# Hadley, isoform B (hdly) in Drosophila melanogaster [A8JR58]

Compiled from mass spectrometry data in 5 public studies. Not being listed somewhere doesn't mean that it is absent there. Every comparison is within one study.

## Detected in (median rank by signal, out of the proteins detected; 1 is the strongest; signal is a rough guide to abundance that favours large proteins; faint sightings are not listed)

• testis: #2500 of 5700 (1 study)
• head: #2800 of 5800 (2 studies, 2700 to 3000)

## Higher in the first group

• indirect flight muscles of adult Drosophila melanogaster | salm knockdown vs wild type | 6.5× (n=2)
• whole third instar Drosophila melanogaster larvae | POLγ exonuclease-deficient mtDNA mutator vs tamas wild-type control | 2× (n=4)

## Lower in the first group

• whole third instar Drosophila melanogaster larvae | heterozygous atg2 mutation vs mtDNA mutator alone | 1.6× (n=4)

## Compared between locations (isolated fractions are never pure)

• Drosophila melanogaster | jump muscle vs flight muscle | 1.3× higher (n=2)